## Homo sapiens HINT1 Adenosine 5'-monophosphoramidase HINT1 (entries 1 to 291 of 1164)

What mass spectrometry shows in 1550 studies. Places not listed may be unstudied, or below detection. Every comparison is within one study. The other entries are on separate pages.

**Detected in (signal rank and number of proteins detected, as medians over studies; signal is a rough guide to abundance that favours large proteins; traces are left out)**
- 2-cell embryo; no. 41 of 6100 (1 study)
- germinal vesicle oocytes; no. 47 of 6000 (1 study)
- SCaBER cells; no. 59 of 5400 (1 study)
- blastocyst; no. 65 of 5800 (1 study)
- SU-DIPGXIII cells; no. 47 of 2600 (1 study)
- HMEC-1 cells; no. 61 of 3300 (1 study)
- LM3 cells; no. 85 of 5300 (1 study)
- SK-N-BE(2)-C cells; no. 82 of 4700 (1 study)
- mobilized peripheral blood CD34+ cells; no. 120 of 8300 (1 study)
- KARPAS-45 cells; no. 77 of 3400 (1 study)
- motor cortex; no. 80 of 3000 (1 study)
- femoral artery; no. 97 of 3600 (1 study)
- SK-MEL-2 cells; no. 130 of 6600 (1 study)
- leukemic stem/progenitor cells; no. 150 of 7800 (1 study)
- SK-MEL-239 cells; no. 120 of 4700 (1 study)
- MD55A3 cells; no. 170 of 7700 (1 study)
- memory T cells; no. 150 of 5500 (1 study)
- bronchial epithelial cells (Homo sapiens with Severe acute respiratory syndrome-related coronavirus); no. 150 of 5400 (1 study)
- amygdala; no. 85 of 1700 (1 study)
- QBI-293 cells; no. 180 of 7000 (1 study)
- PANC-1 and stellate cell co-culture; no. 99 of 2200 (1 study)
- bronchial epithelial cells (Homo sapiens with Severe acute respiratory syndrome coronavirus 2); no. 160 of 5400 (1 study)
- COR-L24 cells; no. 210 of 8500 (1 study)
- H4 neuroglioma cells; no. 140 of 3500 (1 study)
- BLM cells; no. 200 of 7700 (1 study)
- Ramos cells; no. 160 of 4500 (5 studies, 120 to 430)
- patient-derived glioblastoma cells; no. 150 of 4100 (1 study)
- iPSC-derived midbrain dopaminergic neurons; no. 200 of 6800 (2 studies, 72 to 320)
- LPS141 cells; no. 190 of 6600 (1 study)
- HSB-2 cells; no. 140 of 3300 (1 study)
- iPSC-derived myoblasts; no. 190 of 5700 (1 study)
- RCC4 cells; no. 200 of 6300 (1 study)
- SK-MEL-147 cells; no. 220 of 8000 (1 study)
- CCRF-CEM cells; no. 150 of 3600 (1 study)
- peripheral blood leukocytes; no. 160 of 4100 (1 study)
- MAST109 cells; no. 240 of 8700 (1 study)
- lymphoma cell lines; no. 250 of 9100 (1 study)
- endothelial colony forming cells; no. 240 of 8300 (1 study)
- Merkel cell carcinoma xenograft tumor (Homo sapiens with Mus musculus); no. 280 of 11000 (1 study)
- lung endothelial cells; no. 250 of 8500 (1 study)
- EBC-1 cells; no. 190 of 5000 (2 studies, 190 to 200)
- CD34+ hematopoietic stem/progenitor cells; no. 230 of 7000 (1 study)
- KCNR cells; no. 260 of 8700 (1 study)
- ALL-SIL cells; no. 160 of 3300 (1 study)
- Jurkat cells; no. 220 of 5900 (18 studies, middle half 130 to 300)
- stem cell-derived islets; no. 200 of 4700 (1 study)
- A549-ACE2 cells (Homo sapiens with Severe acute respiratory syndrome-related coronavirus); no. 220 of 5700 (1 study)
- cardiac endothelial cells; no. 270 of 8400 (1 study)
- diffuse intrinsic pontine glioma cells; no. 150 of 2600 (1 study)
- HFF-1 cells (Homo sapiens with Monkeypox virus); no. 160 of 3000 (1 study)
- intestine; no. 140 of 2200 (1 study)
- skin organoid epidermis; no. 250 of 7100 (1 study)
- naive T cells; no. 220 of 5400 (1 study)
- brain endothelial cells; no. 270 of 8500 (1 study)
- kidney endothelial cells; no. 270 of 8500 (1 study)
- middle temporal gyrus; no. 170 of 3200 (1 study)
- liver endothelial cells; no. 270 of 8400 (1 study)
- blood outgrowth endothelial cells; no. 270 of 8300 (1 study)
- ME-1 cells; no. 230 of 5800 (1 study)
- U251 cells; no. 230 of 5400 (3 studies, 100 to 520)
- MM.1S cells; no. 230 of 5600 (8 studies, middle half 86 to 590)
- entorhinal cortex; no. 210 of 4800 (1 study)
- oocytes; no. 140 of 1900 (1 study)
- brain organoids (Homo sapiens with Oropouche virus); no. 230 of 5200 (1 study)
- melanoma tumor; no. 170 of 2700 (1 study)
- KKU-100 cells; no. 36 of 130 (1 study)
- myoblasts (Homo sapiens with Zika virus); no. 180 of 3300 (1 study)
- Flp-In 293 cells; no. 280 of 7700 (1 study)
- Ewing sarcoma cells; no. 280 of 7300 (1 study)
- nasal epithelium ALI culture; no. 220 of 4300 (1 study)
- colon goblet cells; no. 270 of 6800 (1 study)
- organotypic epidermis; no. 270 of 6700 (1 study)
- HEL cells; no. 250 of 5500 (1 study)
- WPMY-1 cells; no. 190 of 3100 (1 study)
- H1688 cells; no. 160 of 2200 (1 study)
- H1299 cells; no. 290 of 7300 (3 studies, 250 to 500)
- B-ALL cells; no. 140 of 1800 (1 study)
- HGEK-16 gingival keratinocytes (Homo sapiens with Aggregatibacter aphrophilus); no. 200 of 3300 (1 study)
- induced regulatory T cells; no. 200 of 3500 (1 study)
- HGEK-16 gingival keratinocytes (Homo sapiens with Aggregatibacter actinomycetemcomitans); no. 200 of 3300 (1 study)
- NCI-H1650 cells; no. 200 of 3300 (1 study)
- NLF cells; no. 210 of 3600 (1 study)
- GAMG cells; no. 290 of 7000 (2 studies)
- HGEK-16 gingival keratinocytes (Homo sapiens with Aggregatibacter aphrophilus with Aggregatibacter actinomycetemcomitans); no. 200 of 3300 (1 study)
- activated CD4+ T cells; no. 200 of 3400 (1 study)
- pancreatic cancer cell lines; no. 210 of 3500 (1 study)
- pancreatic β-like cell spheroids; no. 170 of 2400 (1 study)
- C3A cells; no. 210 of 3400 (1 study)
- alveolar type 2 epithelial cells; no. 180 of 2600 (1 study)
- hippocampus; no. 230 of 4100 (4 studies, 150 to 440)
- hESC-derived organoids; no. 300 of 7200 (1 study)
- H4 cells; no. 250 of 5100 (1 study)
- seminal plasma; no. 100 of 780 (1 study)
- sensorimotor cortex; no. 200 of 3200 (1 study)
- VCaP cells; no. 290 of 6300 (2 studies, 88 to 480)
- transplanted colon organoids; no. 250 of 4700 (1 study)
- SW48 cells; no. 210 of 3400 (1 study)
- glioblastoma tumor; no. 200 of 3100 (1 study)
- T-ALL cells; no. 250 of 4800 (2 studies, 37 to 470)
- Mast97 cells; no. 340 of 8700 (1 study)
- hepatocyte-like cells; no. 210 of 3300 (1 study)
- NBL-S cells; no. 230 of 3900 (1 study)
- bone marrow mesenchymal progenitor cells; no. 220 of 3500 (1 study)
- prostate cancer organoids; no. 310 of 7100 (1 study)
- HEK293 Flp-In cells; no. 340 of 8400 (1 study)
- CA1 region of hippocampus; no. 280 of 5300 (1 study)
- glioblastoma primary cells; no. 210 of 3200 (1 study)
- cultured adipocytes; no. 290 of 6000 (1 study)
- ACHN cells; no. 220 of 3400 (1 study)
- pancreatic ductal adenocarcinoma xenograft (Homo sapiens with Mus musculus); no. 200 of 2800 (1 study)
- Huh7 cells (Homo sapiens with SARS coronavirus); no. 310 of 6500 (1 study)
- CD34+ bone marrow cells; no. 250 of 4100 (1 study)
- HUVEC-CS cells; no. 300 of 5900 (1 study)
- choroid plexus organoids; no. 310 of 6300 (1 study)
- Huh-7 Lunet cells; no. 210 of 2700 (1 study)
- LGG275 astrocytoma cells; no. 290 of 5300 (1 study)
- Caco-2 cells; no. 270 of 4500 (7 studies, 78 to 680)
- OMM2.5 cells; no. 240 of 3400 (1 study)
- bone marrow; no. 250 of 3800 (2 studies, 210 to 300)
- medulloblastoma tumor; no. 370 of 8300 (1 study)
- nasal epithelium ALI culture (Homo sapiens with Severe acute respiratory syndrome coronavirus 2); no. 270 of 4300 (1 study)
- ECRF24 cells; no. 240 of 3300 (1 study)
- SK-N-BE(2) cells; no. 330 of 6600 (2 studies, 310 to 350)
- MOLT-16 cells; no. 240 of 3400 (1 study)
- PNT1A cells; no. 300 of 5300 (1 study)
- right ventricle myocardium; no. 210 of 2600 (1 study)
- frontal cortex; no. 240 of 3500 (6 studies, 76 to 610)
- RPMI-8226 cells; no. 290 of 4900 (3 studies, 90 to 1100)
- neuroepithelial stem cells; no. 240 of 3200 (1 study)
- MDA-MB-415 cells; no. 260 of 4000 (1 study)
- myoblasts; no. 220 of 2700 (2 studies, 180 to 240)
- LN-18 cells; no. 200 of 2300 (1 study)
- DAOY cells; no. 320 of 5900 (2 studies, 220 to 430)
- P12-ICHIKAWA cells; no. 240 of 3300 (1 study)
- Hs68 cells; no. 140 of 1200 (1 study)
- HEK293T cells (Homo sapiens with Severe acute respiratory syndrome coronavirus 2); no. 310 of 5200 (1 study)
- RS4;11 cells; no. 320 of 5800 (1 study)
- PLB-985 cells; no. 330 of 5900 (1 study)
- SNU-475 cells; no. 140 of 1000 (1 study)
- thymus; no. 240 of 3100 (1 study)
- HPDE cells; no. 220 of 2500 (1 study)
- hepatic progenitor cells; no. 250 of 3400 (1 study)
- differentiated neurons; no. 240 of 3200 (1 study)
- telencephalic organoids; no. 330 of 5900 (1 study)
- hTERT RPE-1 cells; no. 360 of 7100 (3 studies, 280 to 2500)
- MCF10A cells; no. 250 of 3400 (11 studies, middle half 200 to 440)
- colon organoids; no. 250 of 3300 (3 studies, 170 to 1000)
- menstrual blood-derived mesenchymal stem cells; no. 160 of 1300 (1 study)
- iPSC-derived astrocytes (Homo sapiens with JC polyomavirus); no. 380 of 7600 (1 study)
- pluripotent stem cell-derived neurons; no. 280 of 4100 (1 study)
- epidermis of skin equivalent; no. 270 of 3700 (1 study)
- H1944 cells; no. 230 of 2700 (1 study)
- LS180 cells; no. 460 of 11000 (1 study)
- tumor interstitial fluid; no. 210 of 2200 (1 study)
- HPB-ALL cells; no. 250 of 3200 (1 study)
- HMy2.C1R cells; no. 390 of 7700 (1 study)
- HEK293 cells; no. 330 of 5300 (52 studies, middle half 220 to 700)
- neural progenitor cells; no. 340 of 5700 (5 studies, 250 to 480)
- differentiated SH-SY5Y cells; no. 160 of 1300 (1 study)
- T-REx-293 cells; no. 380 of 7100 (2 studies, 260 to 510)
- brainstem organoids; no. 250 of 3000 (1 study)
- adrenal medulla; no. 230 of 2400 (1 study)
- perirhinal cortex; no. 320 of 4900 (1 study)
- 786-O cells; no. 220 of 2200 (1 study)
- LOUCY cells; no. 280 of 3600 (1 study)
- JeKo-1 cells; no. 350 of 5500 (1 study)
- left atrium; no. 340 of 5300 (1 study)
- KGN cells; no. 300 of 4100 (3 studies, 270 to 420)
- HGEK-16 gingival keratinocytes; no. 260 of 3100 (1 study)
- RPE1 cells; no. 260 of 3000 (6 studies, 140 to 880)
- NCI-H2030 cells; no. 360 of 5600 (2 studies, 230 to 490)
- H1975 cells; no. 260 of 3000 (1 study)
- VL-17A cells; no. 380 of 6100 (1 study)
- A549-ACE2 cells (Homo sapiens with Severe acute respiratory syndrome coronavirus 2); no. 360 of 5700 (3 studies, 210 to 2500)
- cortical neurons; no. 220 of 2200 (1 study)
- primary hepatocytes; no. 340 of 4900 (3 studies, 250 to 490)
- temporal lobe; no. 300 of 3800 (1 study)
- SW1463 cells; no. 450 of 8600 (1 study)
- semen; no. 170 of 1300 (2 studies, 91 to 250)
- H226 cells; no. 270 of 3100 (1 study)
- SNU-423 cells; no. 390 of 6600 (1 study)
- BeWo b30 cells; no. 310 of 4000 (1 study)
- microglia; no. 410 of 7200 (1 study)
- SK-N-BE(2) cells (Homo sapiens with Human alphaherpesvirus 3); no. 360 of 5600 (1 study)
- DU145 cells; no. 380 of 6200 (2 studies, 200 to 570)
- TT cells; no. 440 of 8100 (1 study)
- hippocampal graft (Homo sapiens with Mus musculus); no. 430 of 7600 (1 study)
- glioblastoma stem cells; no. 290 of 3400 (1 study)
- head and neck squamous cell carcinoma tumor; no. 470 of 9200 (1 study)
- infrarenal aorta; no. 240 of 2300 (1 study)
- SUIT-2 cells; no. 240 of 2300 (2 studies, 180 to 300)
- OPM-2 cells; no. 450 of 8100 (1 study)
- cerebral cortex; no. 340 of 4600 (6 studies, 120 to 700)
- prostate tumor orthograft (Homo sapiens with Mus musculus); no. 270 of 3000 (1 study)
- SK-MEL-28 cells; no. 420 of 7000 (2 studies, 420 to 430)
- Hs 766T cells; no. 250 of 2400 (2 studies)
- paraganglioma; no. 300 of 3500 (1 study)
- colon mucosa; no. 310 of 3700 (4 studies, 260 to 660)
- mature monocyte-derived dendritic cells (Homo sapiens with human herpesvirus 1); no. 320 of 3800 (1 study)
- Purkinje cells; no. 300 of 3400 (1 study)
- UT-7 cells; no. 390 of 5900 (1 study)
- 3D intestinal model; no. 170 of 1100 (1 study)
- H460 cells; no. 360 of 4800 (2 studies, 250 to 460)
- skeletal muscle fibers; no. 260 of 2400 (5 studies, 140 to 440)
- AsPC-1 cells; no. 330 of 4000 (3 studies, 310 to 520)
- cerebral organoids; no. 400 of 5700 (8 studies, middle half 280 to 810)
- type 2 skeletal muscle fibers; no. 230 of 1900 (1 study)
- HCC1937 cells; no. 340 of 4100 (1 study)
- OVCAR-8 cells; no. 410 of 6000 (3 studies, 200 to 2300)
- differentiated neural progenitor cells; no. 410 of 5900 (1 study)
- colorectal cancer organoids; no. 420 of 6200 (3 studies, 160 to 4100)
- cultured cancer cells; no. 490 of 8300 (1 study)
- intervertebral disc; no. 200 of 1400 (1 study)
- induced neurons; no. 410 of 5900 (5 studies, 220 to 2600)
- A549-ACE2 cells; no. 410 of 5700 (3 studies, 240 to 3000)
- muscle-tendon tissue; no. 300 of 3000 (1 study)
- U-87 MG cells; no. 470 of 7400 (3 studies, 230 to 1100)
- MDA-MB-436 cells; no. 220 of 1600 (1 study)
- ovarian tumor; no. 470 of 7300 (3 studies, 290 to 640)
- HepG2 cells; no. 420 of 6000 (20 studies, middle half 300 to 950)
- CD4+ CAR-T cells; no. 390 of 5100 (1 study)
- bone marrow leukemic blasts; no. 260 of 2200 (1 study)
- A375R cells; no. 420 of 5600 (1 study)
- white matter; no. 280 of 2600 (5 studies, 110 to 1300)
- dermal fibroblasts; no. 390 of 5000 (9 studies, middle half 360 to 1300)
- A549 cells; no. 440 of 6200 (31 studies, middle half 320 to 1000)
- Caki-2 cells; no. 260 of 2100 (2 studies, 240 to 280)
- blood; no. 170 of 950 (3 studies, 81 to 370)
- SUP-T1 cells; no. 290 of 2700 (2 studies, 240 to 340)
- CFPAC-1 cells; no. 260 of 2200 (2 studies, 170 to 350)
- 3D intestinal model (Homo sapiens with Entamoeba histolytica); no. 200 of 1200 (1 study)
- SW480 cells; no. 440 of 6100 (8 studies, middle half 350 to 790)
- Panc-1 cells; no. 420 of 5600 (8 studies, middle half 290 to 550)
- Kasumi-1 cells; no. 380 of 4500 (3 studies, 270 to 850)
- vertebra; no. 430 of 5700 (1 study)
- 1321N1 cells; no. 600 of 11000 (1 study)
- SH-SY5Y cells; no. 480 of 7100 (16 studies, middle half 310 to 900)
- 22Rv1 cells; no. 410 of 5100 (9 studies, middle half 280 to 810)
- HPAF-II cells; no. 300 of 2700 (3 studies, 280 to 700)
- NT2-D1 cells; no. 400 of 4800 (1 study)
- gastric tumor tissue immune cells; no. 230 of 1600 (1 study)
- occipital cortex; no. 360 of 3800 (1 study)
- mature monocyte-derived dendritic cells; no. 360 of 3800 (1 study)
- medulloblastoma; no. 510 of 7700 (2 studies, 360 to 670)
- THP-1 macrophages; no. 330 of 3200 (11 studies, middle half 220 to 900)
- medulla oblongata; no. 320 of 2900 (1 study)
- colorectal adenoma; no. 420 of 5200 (2 studies, 400 to 450)
- soleus muscle; no. 410 of 4700 (2 studies, 270 to 540)
- SD-1 cells; no. 450 of 5700 (1 study)
- NB4 cells; no. 420 of 4900 (2 studies, 280 to 550)
- LX-2 cells; no. 510 of 7300 (2 studies, 240 to 790)
- DLD-1 cells; no. 390 of 4200 (8 studies, middle half 240 to 890)
- PL45 cells; no. 300 of 2500 (1 study)
- AML blasts; no. 460 of 5800 (2 studies, 420 to 500)
- intestinal organoid monolayers (Homo sapiens with microbial community); no. 480 of 6300 (1 study)
- coronary artery endothelial cells; no. 380 of 3900 (4 studies, 180 to 440)
- LP-1 cells; no. 550 of 8100 (1 study)
- HBEC3-KT cells; no. 420 of 4600 (1 study)
- 293T cells; no. 450 of 5400 (2 studies, 200 to 700)
- Huh7 xenograft tumor (Homo sapiens with Mus musculus); no. 410 of 4400 (1 study)
- gastric tumor tissue; no. 240 of 1500 (1 study)
- PC-3 cells; no. 500 of 6600 (8 studies, middle half 230 to 880)
- MKN cells; no. 290 of 2200 (1 study)
- olfactory neuroepithelial cells; no. 340 of 2900 (1 study)
- glomeruli; no. 390 of 3800 (2 studies, 310 to 460)
- 2102Ep cells; no. 350 of 3200 (1 study)
- RPTEC/TERT1 cells; no. 360 of 3300 (2 studies, 330 to 400)
- glioblastoma; no. 370 of 3400 (8 studies, middle half 220 to 880)
- HEK293T cells; no. 440 of 4900 (49 studies, middle half 280 to 1300)
- PEER cells; no. 360 of 3400 (1 study)
- intervertebral disc (Homo sapiens with Mycobacterium tuberculosis); no. 230 of 1400 (1 study)
- Capan-2 cells; no. 310 of 2400 (3 studies, 200 to 380)
- cardiac organoids; no. 460 of 5200 (2 studies, 320 to 600)
- BE(2)-C cells; no. 470 of 5400 (2 studies, 160 to 780)
- brain; no. 440 of 4700 (5 studies, 140 to 1300)
- neural retina; no. 180 of 810 (1 study)
- IMR-90 cells; no. 560 of 7500 (1 study)
- SeAx cells; no. 380 of 3500 (1 study)
- A431 cells; no. 510 of 6200 (4 studies, 340 to 1800)
- QH cells; no. 390 of 3500 (1 study)
- IMR-32 cells; no. 370 of 3200 (1 study)
- Caki-1 cells; no. 310 of 2200 (3 studies, 180 to 560)
- synovial fibroblasts; no. 420 of 4100 (2 studies, 290 to 540)
- THP-1 cells (Homo sapiens with Semliki Forest virus); no. 460 of 4900 (1 study)
- hepatocytes; no. 390 of 3500 (7 studies, 120 to 820)
- interventricular septum; no. 490 of 5400 (1 study)
- umbilical vein endothelial cells; no. 430 of 4100 (6 studies, 290 to 830)
- bone marrow plasma cells; no. 470 of 4900 (2 studies, 270 to 660)
- right atrium; no. 480 of 5200 (2 studies, 310 to 660)
- parietal cortex; no. 410 of 3700 (1 study)
- OVSAHO cells; no. 470 of 5000 (1 study)